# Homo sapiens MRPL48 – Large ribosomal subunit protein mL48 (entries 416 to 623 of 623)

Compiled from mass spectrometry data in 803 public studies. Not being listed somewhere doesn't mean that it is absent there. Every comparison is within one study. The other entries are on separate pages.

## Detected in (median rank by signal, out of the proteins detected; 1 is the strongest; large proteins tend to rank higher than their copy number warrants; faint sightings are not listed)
  NIH:OVCAR-3 cells | #3300 of 4900 (1 study)
  iPSC-derived neural cells | #4200 of 8300 (1 study)
  bronchial epithelial cells | #3400 of 5500 (1 study)
  Mono-Mac-6 cells | #3600 of 6000 (1 study)
  GAMG cells | #3900 of 7000 (2 studies, 3700 to 4100)
  OCI-AML5 cells | #3600 of 5900 (1 study)
  OCI-AML2 cells | #3600 of 6100 (1 study)
  bronchial epithelial cells (Homo sapiens with Severe acute respiratory syndrome-related coronavirus) | #3400 of 5400 (1 study)
  A-498 cells | #4000 of 7400 (1 study)
  cortical organoids | #3300 of 4900 (2 studies, 3200 to 3400)
  skin tumor | #3800 of 6500 (1 study)
  cancer cell lines | #3900 of 6900 (2 studies, 3600 to 4200)
  urothelial cells (Homo sapiens with BK polyomavirus) | #4100 of 7500 (1 study)
  RS4;11 cells | #3600 of 5800 (1 study)
  UT-7 cells | #3600 of 5900 (1 study)
  NCI-H929 cells | #4400 of 8500 (1 study)
  RC-K8 cells | #4200 of 7800 (1 study)
  OPM-2 cells | #4300 of 8100 (1 study)
  colon organoids | #4200 of 7500 (1 study)
  foreskin fibroblasts | #4100 of 7200 (1 study)
  MFM223 and MDA-MB-231 cells | #4000 of 6900 (1 study)
  HEL cells | #3600 of 5500 (1 study)
  TIG-3 cells | #3900 of 6700 (1 study)
  MD55A3 cells | #4200 of 7700 (1 study)
  PL-21 cells | #3700 of 5700 (1 study)
  Burkitt lymphoma tumor | #3400 of 4900 (1 study)
  bronchial epithelial cells (Homo sapiens with Severe acute respiratory syndrome coronavirus 2) | #3500 of 5400 (1 study)
  dermal fibroblasts | #3800 of 6200 (4 studies, 3500 to 4300)
  peripheral blood mononuclear cells | #3900 of 6300 (3 studies, 3800 to 4500)
  anterior lens capsule | #3600 of 5500 (1 study)
  glioblastoma cells | #4100 of 6800 (4 studies, 2300 to 4800)
  peripheral blood leukemia cells | #3700 of 5600 (2 studies, 3400 to 4000)
  pancreas | #3900 of 6300 (2 studies, 3600 to 4200)
  Ewing sarcoma xenograft tumors (Homo sapiens with Mus musculus) | #3700 of 5600 (1 study)
  ovarian tumor | #4200 of 7300 (3 studies, 3900 to 4500)
  endothelial colony forming cells | #4500 of 8300 (1 study)
  pancreatic islets | #4100 of 6900 (1 study)
  choroid plexus organoids | #4000 of 6300 (1 study)
  exocrine pancreas parenchyma | #3900 of 5900 (1 study)
  iPSC-derived retinal pigment epithelium | #4400 of 7600 (1 study)
  vertebra bone marrow | #3700 of 5400 (1 study)
  brain endothelial cells | #4700 of 8500 (1 study)
  HFFF-TERT fibroblasts (Homo sapiens with Human betaherpesvirus 5) | #4500 of 7800 (1 study)
  naive T cells | #3800 of 5400 (1 study)
  BJ-5ta cells | #4100 of 6400 (1 study)
  osteoblasts | #4300 of 7100 (1 study)
  GP2d cells | #4100 of 6200 (1 study)
  lung endothelial cells | #4800 of 8500 (1 study)
  breast | #3900 of 5900 (1 study)
  head and neck squamous cell carcinoma tumor | #5000 of 9200 (1 study)
  melanoma | #4400 of 7300 (1 study)
  pancreatic neuroendocrine neoplasm | #4400 of 7000 (1 study)
  renal proximal tubular epithelial cells | #4500 of 7500 (1 study)
  thoracic aorta | #4300 of 6800 (1 study)
  LPS141 cells | #4300 of 6600 (1 study)
  cardiac endothelial cells | #4800 of 8400 (1 study)
  ovarian clear cell carcinoma cells | #4100 of 6100 (1 study)
  cervical squamous cell carcinoma cells | #4200 of 6300 (1 study)
  placenta barrier model | #4500 of 7000 (1 study)
  liver endothelial cells | #4900 of 8400 (1 study)
  renal proximal tubular epithelial cells (Homo sapiens with BK polyomavirus) | #4700 of 7500 (1 study)
  JJN-3 cells | #5000 of 8400 (1 study)
  OVCAR-8 cells | #4300 of 6300 (2 studies, 4100 to 4600)
  THP-1 macrophages (Homo sapiens with Vaccinia virus) | #4600 of 7200 (1 study)
  kidney endothelial cells | #5000 of 8500 (1 study)
  iPSC-derived midbrain progenitor cells | #4500 of 6700 (1 study)
  articular chondrocytes | #4700 of 7200 (1 study)
  LM2 cells | #4800 of 7400 (1 study)
  hippocampal graft (Homo sapiens with Mus musculus) | #4900 of 7600 (1 study)
  medulloblastoma | #5200 of 8200 (1 study)
  blood outgrowth endothelial cells | #5300 of 8300 (1 study)
  medulloblastoma tumor | #5200 of 8300 (1 study)
  HFFF-TERT fibroblasts (Homo sapiens with human cytomegalovirus) | #5000 of 7300 (1 study)
  D283 Med cells | #5900 of 9600 (1 study)

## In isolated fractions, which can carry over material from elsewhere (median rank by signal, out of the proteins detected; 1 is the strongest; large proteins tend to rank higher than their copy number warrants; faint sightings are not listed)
  HEK293T cells, mitoribosomes | #68 of 580 (1 study)
  mammary epithelial cells, ribosomes | #140 of 880 (1 study)
  HEK293T cells, mitochondria | #320 of 2800 (3 studies, 220 to 340)
  U2OS cells, mitochondrial membranes | #440 of 3600 (1 study)
  HEK293F cells, microsomes | #480 of 3500 (1 study)
  K562 cells, mitochondria soluble fraction | #390 of 2200 (1 study)
  HEK293 cells, polysome fractions 9-10 | #610 of 2900 (1 study)
  HAP1 cells, mitochondria | #620 of 2700 (1 study)
  MDA-MB-231 cells, membranes | #790 of 4300 (1 study)
  IMR-90 cells, insoluble fraction | #1000 of 7300 (1 study)
  MOLM-13 cells, mitochondria | #580 of 2100 (1 study)
  umbilical vein endothelial cells, mitochondria (Homo sapiens with Acinetobacter baumannii) | #640 of 2600 (1 study)
  HEK293 cells, mitochondria | #680 of 2900 (5 studies, 480 to 1100)
  IMR-90 cells, soluble fraction | #1100 of 7100 (1 study)
  HCT116 cells, mitochondria | #730 of 2700 (1 study)
  SH-SY5Y cells, mitochondria | #790 of 3000 (1 study)
  U2OS cells, mitochondria-enriched membranes | #930 of 3900 (1 study)
  K562 cells, mitochondria | #850 of 3100 (1 study)
  induced pluripotent stem cells, mitochondria-enriched membranes | #910 of 3300 (1 study)
  umbilical vein endothelial cells, mitochondria | #860 of 2900 (1 study)
  SK-N-BE(2)-C cells, plasma membrane | #1400 of 4900 (1 study)

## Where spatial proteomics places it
  mitochondrion | U2OS cells, Flp-In 293 cells, MRC-5 cells, HFFF2 cells, fibroblasts, liver, HEK293 cells, SGBS adipocytes, THP-1 cells, iNeurons, iPSC-CMs, CFBE41o- cells, A549 cells

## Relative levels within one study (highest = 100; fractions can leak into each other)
  SK-BR-3 cells 100, LCC2 cells 82, HCC1569 cells 77, HCC1954 cells 75, down to HCC1937 cells 52
  HT-29 cells 100, induced pluripotent stem cells 51, RKO cells 46
  HL-60 cells 100, ME-1 cells 71, PLB-985 cells 59, ML-2 cells 56, down to Kasumi-1 cells 30
  HEK293T cells 100, CAL-33 cells 88, SK-N-AS cells 65, Jurkat cells 50
  HepG2 cells 100, HuH-1 cells 94, PLC/PRF/5 cells 69, Huh7 cells 67, down to HLF cells 49
  MIA PaCa-2 cells 100, Panc 10.05 cells 45, HPAC cells 43, SW1990 cells 34, down to PANC-1 cells 21
  HepG2 cells 100, HuH-1 cells 95, PLC/PRF/5 cells 69, Huh7 cells 67, down to PH5CH-LTm cells 31
  CaOV3 cells 100, IGROV1 cells 77, JHOC-5 cells 77, OVSAHO cells 77, down to SK-OV-3 cells 47
  fractions of HEK293T cells: whole 100, microsomes 52, REEP5-positive ER membrane vesicles 36
  fractions of HEK293T cells: whole 100, SEC61b-positive ER membrane vesicles 63, microsomes 50
  fractions of MDA-MB-231 cells: motile vesicles 100, blebbisomes 45, large extracellular vesicles 15, small extracellular vesicles 4

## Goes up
  triple-negative breast tumor vs matched adjacent non-tumor tissue [surgically resected breast tissue from patients with triple-negative breast cancer]: 1.7x (n=9)
  MFN2-FLAG re-expression vs MFN2 knockout [human HEK293 cells]: 1.5x (n=5)
  Inflachromene (5 days) vs untreated [proliferative early-passage human IMR90 lung fibroblasts]: 1.5x (n=3)
  day 5 vs day 3 of doxycycline-induced NGN3 differentiation [human NGN3-inducible iPSC-derived neurons (NGN3m line) differentiated in culture]: 1.7x (n=3)
  day 7 of differentiation vs day 0 iPSCs [human Ff-I01 iPSCs differentiated into hepatocyte-like cells in 2D culture]: 1.7x (n=3)
  day 11 of differentiation vs day 0 iPSCs [human Ff-I01 iPSCs differentiated into hepatocyte-like cells in 2D culture]: 1.4x (n=3)
  day 13 of differentiation vs day 0 iPSCs [human Ff-I01 iPSCs differentiated into hepatocyte-like cells in 2D culture]: 1.8x (n=3)
  day 17 of differentiation vs day 0 iPSCs [human Ff-I01 iPSCs differentiated into hepatocyte-like cells in 2D culture]: 3.4x (n=2)
  day 21 of differentiation vs day 0 iPSCs [human Ff-I01 iPSCs differentiated into hepatocyte-like cells in 2D culture]: 1.9x (n=3)
  activation for 18 h vs unstimulated [human Jurkat T cells]: 1.5x (n=3)
  imatinib-resistant ImR vs parental K562, both drug-free [human K562 chronic myeloid leukemia cells and their imatinib-resistant derivative ImR]: 2x (n=4)
  hepatocellular carcinoma tumor vs adjacent non-tumor tissue [liver tissue from patients with hepatocellular carcinoma]: 2.1x (n=124)
  hepatocellular carcinoma tumor vs matched adjacent non-tumor tissue [liver tissue of hepatocellular carcinoma patients]: 2.1x (n=8)
  lymphocyte-rich hepatocellular carcinoma vs adjacent normal tissue [formalin-fixed paraffin-embedded liver tissue from patients with hepatocellular carcinoma]: 1.8x (n=13)
  hepatocellular carcinoma tumor vs adjacent non-tumorous liver [immune cell-depleted cell pellets (tumor, hepatocyte and stromal cells) from liver tissue of patients with hepatocellular carcinoma]: 1.7x (n=29)
  LNCaP prostate cancer cells vs benign RWPE-1 cells, both in MEM [human LNCaP prostate cancer cells vs human RWPE-1 benign prostate epithelial cells]: 1.7x (n=3)
  formalin-fixed paraffin-embedded vs fresh frozen preservation [WHO grade I meningioma tumour tissue from patients]: 1.7x (n=8)
  E14 (1 µM, 18 h) vs DMSO [human MM.1S multiple myeloma cells]: 1.9x (n=4)
  EZH2 inhibitor vs DMSO [human OCI-Ly7 diffuse large B cell lymphoma cells]: 1.6x (n=4)
  day 59 duct-like organoids vs day 13 pancreatic progenitors [pancreatic cells differentiated in vitro from human embryonic stem cell line HUES8]: 1.5x (n=3)
  retinoic acid in 10% FBS for 6 days vs undifferentiated [human SH-SY5Y neuroblastoma cells]: 1.6x (n=3)
  oxaliplatin vs untreated, both with OGT knockdown [human SW620 colorectal cancer cells]: 8.3x (n=3)
  Semliki Forest virus infection vs mock [human THP-1 cells]: 2.7x (n=4)
  MVA infection (12 h) vs mock-infected (12 h) [PMA-differentiated human THP-1 macrophages]: 1.6x (n=2)
  MVA infection with cytosine arabinoside (12 h) vs mock-infected (12 h) [PMA-differentiated human THP-1 macrophages]: 1.6x (n=2)
  2-bromopalmitate vs DMSO vehicle [PMA-differentiated human THP-1 macrophages stimulated with LPS and IFNγ for 3 h]: 1.6x (n=3)
  TA shRNA knockdown vs no knockdown, both with doxycycline for 9 days [human WaGa Merkel cell carcinoma cells]: 1.6x (n=3)

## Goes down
  LPS (24 h) vs untreated [differentiated polarized monolayers of human ARPE-19 cells]: 2.4x (n=3)
  BT-549 triple-negative breast cancer cells vs non-tumorigenic MCF-10A cells [human BT-549 breast cancer cells vs human MCF-10A breast epithelial cells]: 2.2x (n=9)
  SARS-CoV-2 infection (24 h) vs mock [human Calu-3 cells]: 1.3x (n=3)
  IMT1 (48 h) vs untreated [cultured human cancer cells]: 2.6x (n=5)
  IMT1 (96 h) vs untreated [cultured human cancer cells]: 3.5x (n=5)
  day 43 vs day 0 of differentiation [human cerebral organoids derived from stem cells]: 1.3x (n=4)
  day 70 vs day 0 of differentiation [human cerebral organoids derived from stem cells]: 1.6x (n=4)
  day 120 vs day 0 of differentiation [human cerebral organoids derived from stem cells]: 1.7x (n=4)
  20 µM berberine vs DMSO control [human DLD-1 colon cancer cells]: 2.1x (n=3, technical repeats)
  40 µM berberine vs DMSO control [human DLD-1 colon cancer cells]: 2.1x (n=3, technical repeats)
  GC7 vs untreated [human DU145 prostate cancer cells]: quantified only in DU145 control (n=3)
  IL-1β vs vehicle control [human HaCaT keratinocyte cell pellets]: 1.6x (n=5)
  ATP5MG-tFT expression vs no fusion protein [human HEK293 Flp-In T-REx cells]: 1.7x (n=4)
  ATP5MG-tFT vs ILE-Deg-tFT expression [human HEK293 Flp-In T-REx cells]: 1.6x (n=4)
  MFN2 knockout vs wild type [human HEK293 cells]: 1.7x (n=5)
  COX6B1 knockout vs wild type [human HEK293 cells]: 2.1x (n=3)
  ATP5F1B knockout vs wild type [human HEK293 cells]: 2.3x (n=3)
  doxycycline-induced SPG7 E409Q vs uninduced (DMSO) [human HEK cells with inducible His-tagged SPG7]: 1.8x (n=5)
  chronic heat stress 39 °C for 4 days vs 37 °C, Hsp90α knockout [human HEK293T cells]: 1.8x (n=3)
  chronic heat stress 39 °C for 4 days vs 37 °C, Hsp90β knockout [human HEK293T cells]: 1.8x (n=3)
  HNF4A DNA-binding domain deletion vs wild type, at day 16 [immature hepatocytes (day 16 of differentiation) derived from human embryonic stem cells]: 1.8x (n=4)
  25 µM mitragynine (24 h) vs DMSO vehicle [human HT-29 colorectal adenocarcinoma cells]: 1.9x (n=5)
  day 7 vs day 0 of differentiation [human imBMEP-A immortalized bone marrow erythroid progenitor cells]: 2x (n=8)
  hydrogen peroxide (2 h, lysed 24 h later) vs untreated [proliferative early-passage human IMR90 lung fibroblasts]: 1.7x (n=3)
  MYLIP knockdown vs non-targeting control [lysosomes isolated by Lyso-IP from human K562 CRISPRi cells (total lysosomal extract)]: 1.4x (n=3)
  GC7 vs untreated [human LNCaP prostate cancer cells]: 2.9x (n=3)
  day 15 of differentiation vs day 0, wild type [human LUHMES cells differentiated towards neurons in culture]: 1.6x (n=3)
  TGF-β1 (10 days) vs untreated [human MCF10A cells]: 1.5x (n=2)
  cisplatin-resistant vs cisplatin-sensitive [human MDA-MB-231 triple-negative breast cancer cells]: 1.5x (n=3)
  TR-57 (150 nM, 48 h) vs DMSO vehicle [human MDA-MB-231 triple-negative breast cancer cells]: 4.3x (n=11)
  BCL2 inhibitor (72 h) vs DMSO [human high-grade serous ovarian cancer cells]: 3.7x (n=3)
  JWJ-01-306 (5 days) vs DMSO [human pancreatic ductal adenocarcinoma cells]: 1.5x (n=3)
  day 8 vs day 0 of neuronal induction, 2D culture [human ReNcell neural stem cells differentiated into neurons]: 1.4x (n=2)
  10 µM TBBPA vs DMSO (8 days) [in vitro differentiated human SGBS adipocytes]: 2.2x (n=4)
  500 nM decitabine vs untreated [human SKOV3-IP1 ovarian cancer cells]: 1.9x (n=3)
  reconditioning with whole blood vs decellularized [tissue-engineered human veins]: 1.6x (n=15)

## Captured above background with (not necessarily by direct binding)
  unmodified AMANZI A RNA pull-down vs sense control RNA pull-down [RNA pull-downs from nuclear extract of human cultured cells]: quantified only in AMANZI A unmodified (n=3)
  PHB2-BirA*-Flag pull-down vs BirA*-Flag alone [streptavidin pull-downs from human cultured cells expressing BirA*-Flag fusions]: 5x (n=3)
  LNA phosphorothioate SSO pull-down vs beads alone [streptavidin bead pull-downs from lysates of differentiated human KM571 muscle cells]: 4.6x (n=3)
  2'MOE phosphorothioate SSO pull-down vs beads alone [streptavidin bead pull-downs from lysates of differentiated human KM571 muscle cells]: 4.8x (n=3)
  tcDNA phosphorothioate SSO pull-down vs beads alone [streptavidin bead pull-downs from lysates of differentiated human KM571 muscle cells]: 5.5x (n=3)
  tcDNA TSB-C1 pull-down vs beads alone [streptavidin bead pull-downs from lysates of differentiated human KM571 muscle cells]: 4.3x (n=3)
  tcDNA TSB-T3 pull-down vs beads alone [streptavidin bead pull-downs from lysates of differentiated human KM571 muscle cells]: 5.3x (n=3)
  BirA*-ARGLU1 pull-down vs BirA* alone, both vehicle-treated [BioID streptavidin pull-downs of BirA*-ARGLU1 from human Flp-In T-REx 293 cells vs streptavidin pull-downs of BirA* control from human Flp-In T-REx 293 cells]: quantified only in ARGLU1 vehicle (n=2)
  anti-p62 immunoprecipitation vs IgG control, tetrasomy 5 cells with bafilomycin A1 [immunoprecipitates from human HCT116 colon carcinoma cells]: quantified only in 5/4 p62 BafA1 (n=4)
  KAT6A wild-type pull-down vs GFP alone [anti-FLAG pull-downs from human HEK293 cells stably expressing FLAG-HA-tagged proteins]: quantified only in KAT6A wild-type (n=2)
  TOP3A-BirA*-HA BioID vs COX8 presequence-BirA*-HA BioID [streptavidin BioID pull-downs from mitochondria isolated from human Flp-In T-REx 293 cells expressing TOP3A-BirA*-HA vs streptavidin BioID pull-downs from mitochondria isolated from human Flp-In T-REx 293 cells expressing COX8 presequence-BirA*-HA]: 5x (n=3)
  K57A-Rlig1 pull-down vs bead control, unstressed cells [pull-downs with recombinant K57A-Rlig1 from lysates of human HEK293 Rlig1-knockout cells vs pull-downs with beads alone from lysates of human HEK293 Rlig1-knockout cells]: 5.1x (n=3)
  AMP-Rlig1 pull-down vs bead control, menadione-treated cells [pull-downs with recombinant AMP-Rlig1 from lysates of human HEK293 Rlig1-knockout cells vs pull-downs with beads alone from lysates of human HEK293 Rlig1-knockout cells]: 4.5x (n=3)
  K57A-Rlig1 pull-down vs bead control, menadione-treated cells [pull-downs with recombinant K57A-Rlig1 from lysates of human HEK293 Rlig1-knockout cells vs pull-downs with beads alone from lysates of human HEK293 Rlig1-knockout cells]: 3.5x (n=3)
  anti-TOMM20 antibody vs control IgG [antibody-guided proximity-labeling pull-downs from human HEK293T cells]: 11x (n=3)
  NDUFAB1-FLAG pull-down vs wild-type control pull-down [anti-FLAG pull-downs from human HEK293T cells]: 3.1x (n=3)
  GTPBP5::FLAG pull-down vs control HEK293T FLAG pull-down [anti-FLAG pull-downs from mitochondria of human HEK293T Flp-In T-REx cells]: 21x (n=2)
  H1.2 pull-down vs empty beads [Strep-Tactin pull-downs from human HEK293T cell lysate]: 52x (n=3)
  H1.2 pull-down vs beads only [Strep-tag pull-downs from human HEK293T cell lysate with recombinant H1.2 bait vs Strep-tag pull-downs from human HEK293T cell lysate with no bait protein]: 180x (n=3)
  lysosomal APEX2 (LAMP1) vs cytosolic APEX2 (NES) [streptavidin pull-downs of APEX2-biotinylated proteins from human HEK293T cells]: 14x (n=3)
  EMC1-myc (Bpa variants) pull-down vs empty vector control [anti-myc pull-downs from human HEK293T cells]: quantified only in EMC1-myc Bpa (n=4)
  3xFLAG-SidL-H571A pull-down vs 3xFLAG-GFP pull-down [anti-FLAG pull-downs from human HEK293T cells transfected with 3xFLAG-tagged constructs]: quantified only in SidL-H571A bait (n=3)
  Flag-YTHDC1 pull-down vs empty vector pull-down [anti-FLAG pull-downs from human HEK293T cells]: 6.5x (n=3)
  HA-tagged IGF2BP2 pull-down vs empty-vector control pull-down, mock-infected [anti-HA pull-downs from human Huh7.5 hepatoma cells]: quantified only in IGF2BP2 mock (n=5)
  ERα pull-down vs IgG, both DMSO-treated [RIME pull-downs from human MCF-7 cells]: 2.9x (n=4)
  ERα pull-down vs IgG, both dTRIM24-treated [RIME pull-downs from human MCF-7 cells]: quantified only in ER dTRIM24 (n=4)
  anti-ER pull-down vs rabbit IgG, both DMSO-treated [RIME pull-downs from human MCF7 cells]: 2.4x (n=4)

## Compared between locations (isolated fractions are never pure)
  membrane/organelle fraction vs cytosol, resting cells [Homo sapiens CD4+ T cells]: 3.1x higher (n=3)
  cultured fibroblasts vs cultured keratinocytes [Homo sapiens]: 2x lower (n=5)
  HCT116 vs HCT15 cells, both with BSA vehicle [Homo sapiens]: 1.6x higher (n=6)
  nuclear fraction vs cytoplasmic fraction [Homo sapiens HEK293F cells]: 2x higher (n=4)
  microsomes vs cell lysate [human HEK293T cells expressing cleavable epitope-tagged REEP5]: 2x lower (n=3)
  microsomes vs cell lysate [human HEK293T cells expressing cleavable epitope-tagged SEC61b]: 2x lower (n=3)
  HepG2 cells vs PH5CH hepatocytes [Homo sapiens]: 1.6x higher (n=3)
  HT-29 cells vs iPSCs [Homo sapiens]: 1.9x higher (n=3)
  MoVes vs small EVs [extracellular vesicles from human MDA-MB-231 breast cancer cells]: 24x higher (n=3)
  nucleus vs whole cell input [human neural stem cells]: 1.7x lower (n=4)

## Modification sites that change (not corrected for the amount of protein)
  T4 phosphorylation (Q96GC5): cisplatin for 24 h vs untreated, V5-CT45 cells [human OVCAR5 ovarian cancer cells]: 2x lower (n=4)